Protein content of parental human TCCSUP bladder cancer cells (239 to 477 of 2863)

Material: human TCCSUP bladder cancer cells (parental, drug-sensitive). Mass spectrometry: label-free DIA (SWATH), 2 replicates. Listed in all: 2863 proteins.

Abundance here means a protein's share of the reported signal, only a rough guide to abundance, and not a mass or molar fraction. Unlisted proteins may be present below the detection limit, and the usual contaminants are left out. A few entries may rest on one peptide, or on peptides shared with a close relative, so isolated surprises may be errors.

239. RPS14 Small ribosomal subunit protein uS11: 0.078%
240. BAG2 BAG family molecular chaperone regulator 2: 0.078%
241. YWHAQ 14-3-3 protein theta: 0.078%
242. TFRC Transferrin receptor protein 1: 0.078%
243. PPIB Peptidyl-prolyl cis-trans isomerase B: 0.078%
244. PARK7 Parkinson disease protein 7: 0.077%
245. PGRMC2 Membrane-associated progesterone receptor component 2: 0.077%
246. CAPZB F-actin-capping protein subunit beta: 0.077%
247. EIF3D Eukaryotic translation initiation factor 3 subunit D: 0.077%
248. GTPBP4 GTP-binding protein 4: 0.076%
249. GMPS GMP synthase [glutamine-hydrolyzing]: 0.076%
250. HSP90AB1 Heat shock protein HSP 90-beta: 0.076%
251. ATIC Bifunctional purine biosynthesis protein ATIC: 0.075%
252. SPART Spartin: 0.075%
253. FSCN1 Fascin: 0.075%
254. PGAM1 Phosphoglycerate mutase 1: 0.075%
255. EIF4A1 Eukaryotic initiation factor 4A-I: 0.075%
256. PAPSS2 Bifunctional 3'-phosphoadenosine 5'-phosphosulfate synthase 2: 0.075%
257. RPL3 Large ribosomal subunit protein uL3: 0.074%
258. HNRNPH1 Heterogeneous nuclear ribonucleoprotein H: 0.074%
259. CLIC1 Chloride intracellular channel protein 1: 0.074%
260. PDIA3 Protein disulfide-isomerase A3: 0.074%
261. RPS17 Small ribosomal subunit protein eS17: 0.074%
262. COPZ1 Coatomer subunit zeta-1: 0.074%
263. CDK5 Cyclin-dependent kinase 5: 0.073%
264. ADSS2 Adenylosuccinate synthetase isozyme 2: 0.073%
265. YWHAE 14-3-3 protein epsilon: 0.073%
266. PSMC2 26S proteasome regulatory subunit 7: 0.073%
267. RPL10 Large ribosomal subunit protein uL16: 0.073%, seen in 1 of 2
268. CFDP1 Craniofacial development protein 1: 0.072%
269. NAP1L1 Nucleosome assembly protein 1-like 1: 0.072%
270. MAP2K4 Dual specificity mitogen-activated protein kinase kinase 4: 0.072%
271. RPS23 Small ribosomal subunit protein uS12: 0.072%
272. STXBP2 Syntaxin-binding protein 2: 0.072%, seen in 1 of 2
273. PABPN1 Polyadenylate-binding protein 2: 0.072%
274. COPB2 Coatomer subunit beta': 0.072%
275. PPME1 Protein phosphatase methylesterase 1: 0.072%
276. SNRPD3 Small nuclear ribonucleoprotein Sm D3: 0.072%
277. SAFB Scaffold attachment factor B1: 0.071%
278. YWHAZ 14-3-3 protein zeta/delta: 0.071%
279. IMPA1 Inositol monophosphatase 1: 0.071%
280. PDCD5 Programmed cell death protein 5: 0.071%
281. ERP29 Endoplasmic reticulum resident protein 29: 0.071%
282. TXN Thioredoxin: 0.07%
283. TPD52L2 Tumor protein D54: 0.07%
284. RPL21 Large ribosomal subunit protein eL21: 0.07%
285. PDCD10 Programmed cell death protein 10: 0.07%
286. PSMA1 Proteasome subunit alpha type-1: 0.07%
287. TARDBP TAR DNA-binding protein 43: 0.07%
288. CCT4 T-complex protein 1 subunit delta: 0.07%
289. SNX3 Sorting nexin-3: 0.069%, seen in 1 of 2
290. PAK2 Serine/threonine-protein kinase PAK 2: 0.069%
291. ITM2B Integral membrane protein 2B: 0.069%
292. HNRNPAB Heterogeneous nuclear ribonucleoprotein A/B: 0.069%
293. ZYX Zyxin: 0.069%
294. SCAMP4 Secretory carrier-associated membrane protein 4: 0.069%
295. PSMD1 26S proteasome non-ATPase regulatory subunit 1: 0.069%
296. FKBP2 Peptidyl-prolyl cis-trans isomerase FKBP2: 0.069%
297. MAPRE1 Microtubule-associated protein RP/EB family member 1: 0.069%
298. FABP4 Fatty acid-binding protein, adipocyte: 0.069%
299. HNRNPDL Heterogeneous nuclear ribonucleoprotein D-like: 0.069%
300. OPLAH 5-oxoprolinase: 0.069%
301. AK1 Adenylate kinase isoenzyme 1: 0.069%
302. RPS13 Small ribosomal subunit protein uS15: 0.068%
303. HNRNPD Heterogeneous nuclear ribonucleoprotein D0: 0.068%
304. NANS N-acetylneuraminate-9-phosphate synthase: 0.068%
305. GTF2F1 General transcription factor IIF subunit 1: 0.068%
306. CDH1 Cadherin-1: 0.068%
307. LUZP1 Leucine zipper protein 1: 0.067%
308. CSRP1 Cysteine and glycine-rich protein 1: 0.067%
309. EIF3F Eukaryotic translation initiation factor 3 subunit F: 0.067%
310. RHOH Rho-related GTP-binding protein RhoH: 0.067%
311. CTPS1 CTP synthase 1: 0.067%
312. ANP32E Acidic leucine-rich nuclear phosphoprotein 32 family member E: 0.066%
313. CHERP Calcium homeostasis endoplasmic reticulum protein: 0.066%
314. RBBP4 Histone-binding protein RBBP4: 0.066%
315. GPS1 COP9 signalosome complex subunit 1: 0.066%
316. NHERF1 Na(+)/H(+) exchange regulatory cofactor NHE-RF1: 0.066%
317. UCK2 Uridine-cytidine kinase 2: 0.065%
318. CD276 CD276 antigen: 0.065%
319. RPLP2 Large ribosomal subunit protein P2: 0.065%
320. SNRPC U1 small nuclear ribonucleoprotein C: 0.065%
321. ANXA5 Annexin A5: 0.065%
322. RRM2 Ribonucleoside-diphosphate reductase subunit M2: 0.065%
323. FH Fumarate hydratase, mitochondrial: 0.065%
324. SRP9 Signal recognition particle 9 kDa protein: 0.065%, seen in 1 of 2
325. YARS1 Tyrosine--tRNA ligase, cytoplasmic: 0.064%
326. PAIP1 Polyadenylate-binding protein-interacting protein 1: 0.064%
327. ACTL6A Actin-like protein 6A: 0.064%
328. GNL1 Guanine nucleotide-binding protein-like 1: 0.064%
329. CDC37 Hsp90 co-chaperone Cdc37: 0.064%
330. DNAJA1 DnaJ homolog subfamily A member 1: 0.064%
331. HSPD1 60 kDa heat shock protein, mitochondrial: 0.064%
332. PSMG1 Proteasome assembly chaperone 1: 0.064%
333. PRDX2 Peroxiredoxin-2: 0.064%
334. RFC2 Replication factor C subunit 2: 0.064%
335. CCT2 T-complex protein 1 subunit beta: 0.064%
336. PRPF40A Pre-mRNA-processing factor 40 homolog A: 0.064%
337. MAPK1IP1L MAPK-interacting and spindle-stabilizing protein-like: 0.064%
338. NAA15 N-alpha-acetyltransferase 15, NatA auxiliary subunit: 0.064%
339. HARS1 Histidine--tRNA ligase, cytoplasmic: 0.064%
340. PNP Purine nucleoside phosphorylase: 0.064%
341. RPL15 Large ribosomal subunit protein eL15: 0.063%
342. SERINC1 Serine incorporator 1: 0.063%
343. GPI Glucose-6-phosphate isomerase: 0.063%
344. FUBP1 Far upstream element-binding protein 1: 0.063%
345. RPL17 Large ribosomal subunit protein uL22: 0.063%
346. AKR1B1 Aldo-keto reductase family 1 member B1: 0.062%
347. PDCD6 Programmed cell death protein 6: 0.062%
348. SRSF1 Serine/arginine-rich splicing factor 1: 0.062%
349. PABPC4 Polyadenylate-binding protein 4: 0.062%
350. APOE Apolipoprotein E: 0.062%
351. PPP3CA Protein phosphatase 3 catalytic subunit alpha: 0.062%
352. TCP1 T-complex protein 1 subunit alpha: 0.062%
353. CD44 CD44 antigen: 0.062%
354. ATP5PF ATP synthase peripheral stalk subunit F6, mitochondrial: 0.062%
355. DNTTIP2 Deoxynucleotidyltransferase terminal-interacting protein 2: 0.061%
356. VCP Transitional endoplasmic reticulum ATPase: 0.061%
357. PPIF Peptidyl-prolyl cis-trans isomerase F, mitochondrial: 0.061%
358. NPM1 Nucleophosmin: 0.061%
359. SKP1 S-phase kinase-associated protein 1: 0.061%
360. TIPRL TIP41-like protein: 0.061%
361. STIP1 Stress-induced-phosphoprotein 1: 0.061%
362. EIF3H Eukaryotic translation initiation factor 3 subunit H: 0.061%
363. PDIA6 Protein disulfide-isomerase A6: 0.061%
364. RPL8 Large ribosomal subunit protein uL2: 0.061%
365. CCDC124 Coiled-coil domain-containing protein 124: 0.061%
366. GALNT2 Polypeptide N-acetylgalactosaminyltransferase 2: 0.06%
367. GAPDH Glyceraldehyde-3-phosphate dehydrogenase: 0.06%
368. FAM169A Soluble lamin-associated protein of 75 kDa: 0.06%, seen in 1 of 2
369. RPL7 Large ribosomal subunit protein uL30: 0.06%
370. PHGDH D-3-phosphoglycerate dehydrogenase: 0.06%
371. TM9SF3 Transmembrane 9 superfamily member 3: 0.059%
372. RPL18 Large ribosomal subunit protein eL18: 0.059%
373. TXNDC5 Thioredoxin domain-containing protein 5: 0.059%
374. PCBP2 Poly(rC)-binding protein 2: 0.059%
375. RPS16 Small ribosomal subunit protein uS9: 0.059%
376. CSNK2B Casein kinase II subunit beta: 0.059%
377. RBM12 RNA-binding protein 12: 0.059%
378. DSTN Destrin: 0.059%
379. EEF1A2 Elongation factor 1-alpha 2: 0.059%
380. VKORC1 Vitamin K epoxide reductase complex subunit 1: 0.059%
381. SRSF9 Serine/arginine-rich splicing factor 9: 0.059%
382. XRCC6 X-ray repair cross-complementing protein 6: 0.059%
383. UROD Uroporphyrinogen decarboxylase: 0.058%
384. SEC24C Protein transport protein Sec24C: 0.058%
385. GRWD1 Glutamate-rich WD repeat-containing protein 1: 0.058%
386. DDX46 Probable ATP-dependent RNA helicase DDX46: 0.058%
387. POLR1D DNA-directed RNA polymerases I and III subunit RPAC2: 0.058%
388. UAP1 UDP-N-acetylhexosamine pyrophosphorylase: 0.058%
389. CTSD Cathepsin D: 0.058%
390. THRAP3 Thyroid hormone receptor-associated protein 3: 0.058%
391. DDX39B Spliceosome RNA helicase DDX39B: 0.058%
392. HSPA2 Heat shock-related 70 kDa protein 2: 0.058%
393. HNRNPH3 Heterogeneous nuclear ribonucleoprotein H3: 0.058%
394. PSMA6 Proteasome subunit alpha type-6: 0.058%
395. FBLIM1 Filamin-binding LIM protein 1: 0.058%
396. AK2 Adenylate kinase 2, mitochondrial: 0.057%
397. CALR Calreticulin: 0.057%
398. FTSJ3 pre-rRNA 2'-O-ribose RNA methyltransferase FTSJ3: 0.057%
399. TM9SF2 Transmembrane 9 superfamily member 2: 0.057%
400. ACP1 Low molecular weight phosphotyrosine protein phosphatase: 0.057%
401. UBE2I SUMO-conjugating enzyme UBC9: 0.057%
402. PDAP1 28 kDa heat- and acid-stable phosphoprotein: 0.056%
403. PRDX5 Peroxiredoxin-5, mitochondrial: 0.056%
404. SRM Spermidine synthase: 0.056%
405. ATAD3A ATPase family AAA domain-containing protein 3A: 0.056%
406. P4HB Protein disulfide-isomerase: 0.056%
407. THOP1 Thimet oligopeptidase: 0.056%
408. EXOSC6 Exosome complex component MTR3: 0.055%
409. AKT1S1 Proline-rich AKT1 substrate 1: 0.055%
410. MRFAP1 MORF4 family-associated protein 1: 0.055%
411. C1orf122 Uncharacterized protein C1orf122: 0.055%
412. LARP4B La-related protein 4B: 0.055%
413. RPL23A Large ribosomal subunit protein uL23: 0.054%
414. EXOSC3 Exosome complex component RRP40: 0.054%, seen in 1 of 2
415. LAMTOR5 Ragulator complex protein LAMTOR5: 0.054%
416. HADHB Trifunctional enzyme subunit beta, mitochondrial: 0.054%
417. FKBP3 Peptidyl-prolyl cis-trans isomerase FKBP3: 0.054%
418. PRPF38A Pre-mRNA-splicing factor 38A: 0.054%
419. CNN2 Calponin-2: 0.054%
420. ATP1A4 Sodium/potassium-transporting ATPase subunit alpha-4: 0.054%, seen in 1 of 2
421. PRKCSH Glucosidase 2 subunit beta: 0.054%
422. GSPT1 Eukaryotic peptide chain release factor GTP-binding subunit ERF3A: 0.054%
423. CIAO2B Cytosolic iron-sulfur assembly component 2B: 0.054%
424. PSMB1 Proteasome subunit beta type-1: 0.054%, seen in 1 of 2
425. JMJD7 Bifunctional peptidase and (3S)-lysyl hydroxylase JMJD7: 0.054%
426. PHB1 Prohibitin 1: 0.054%
427. FUBP3 Far upstream element-binding protein 3: 0.054%
428. GTF3C5 General transcription factor 3C polypeptide 5: 0.053%
429. ARPC5L Actin-related protein 2/3 complex subunit 5-like protein: 0.053%
430. IPO5 Importin-5: 0.053%
431. RPL28 Large ribosomal subunit protein eL28: 0.053%
432. SAP30BP SAP30-binding protein: 0.053%
433. SERPINE2 Glia-derived nexin: 0.053%
434. EXOSC8 Exosome complex component RRP43: 0.053%
435. QTRT1 Queuine tRNA-ribosyltransferase catalytic subunit 1: 0.053%
436. KPNA6 Importin subunit alpha-7: 0.052%
437. LSM8 U6 snRNA-associated Sm-like protein LSm8: 0.052%, seen in 1 of 2
438. TAX1BP3 Tax1-binding protein 3: 0.052%
439. HNRNPA0 Heterogeneous nuclear ribonucleoprotein A0: 0.052%
440. ARF4 ADP-ribosylation factor 4: 0.052%, seen in 1 of 2
441. CLTC Clathrin heavy chain 1: 0.052%
442. MCM7 DNA replication licensing factor MCM7: 0.052%
443. DDX17 Probable ATP-dependent RNA helicase DDX17: 0.052%
444. PGLS 6-phosphogluconolactonase: 0.052%
445. AHSA1 Activator of 90 kDa heat shock protein ATPase homolog 1: 0.052%
446. POLR1G DNA-directed RNA polymerase I subunit RPA34: 0.052%
447. ATP6V1G1 V-type proton ATPase subunit G 1: 0.052%
448. RPL35 Large ribosomal subunit protein uL29: 0.051%
449. GEMIN5 Gem-associated protein 5: 0.051%
450. MAT2A S-adenosylmethionine synthase isoform type-2: 0.051%
451. PSMD2 26S proteasome non-ATPase regulatory subunit 2: 0.051%
452. COPS6 COP9 signalosome complex subunit 6: 0.051%
453. MARCKSL1 MARCKS-related protein: 0.051%, seen in 1 of 2
454. HNRNPA1 Heterogeneous nuclear ribonucleoprotein A1: 0.051%
455. VPS35 Vacuolar protein sorting-associated protein 35: 0.051%
456. AHCY Adenosylhomocysteinase: 0.051%
457. SF3B3 Splicing factor 3B subunit 3: 0.051%
458. EIF3C Eukaryotic translation initiation factor 3 subunit C: 0.051%
459. DPP7 Dipeptidyl peptidase 2: 0.051%
460. EIF3E Eukaryotic translation initiation factor 3 subunit E: 0.051%
461. ZRANB2 Zinc finger Ran-binding domain-containing protein 2: 0.051%
462. UCHL1 Ubiquitin carboxyl-terminal hydrolase isozyme L1: 0.051%
463. TBC1D9B TBC1 domain family member 9B: 0.051%, seen in 1 of 2
464. PDIA4 Protein disulfide-isomerase A4: 0.051%
465. BCCIP BRCA2 and CDKN1A-interacting protein: 0.051%
466. DHX9 ATP-dependent RNA helicase A: 0.051%
467. NONO Non-POU domain-containing octamer-binding protein: 0.051%
468. ACTR3 Actin-related protein 3: 0.05%
469. CEACAM5 Cell adhesion molecule CEACAM5: 0.05%
470. ARHGEF6 Rho guanine nucleotide exchange factor 6: 0.05%
471. USP10 Ubiquitin carboxyl-terminal hydrolase 10: 0.05%
472. MCM5 DNA replication licensing factor MCM5: 0.05%
473. PSMB5 Proteasome subunit beta type-5: 0.05%
474. HK1 Hexokinase-1: 0.05%
475. ZNF326 DBIRD complex subunit ZNF326: 0.05%
476. RPL9 Large ribosomal subunit protein uL6: 0.05%
477. DCK Deoxycytidine kinase: 0.05%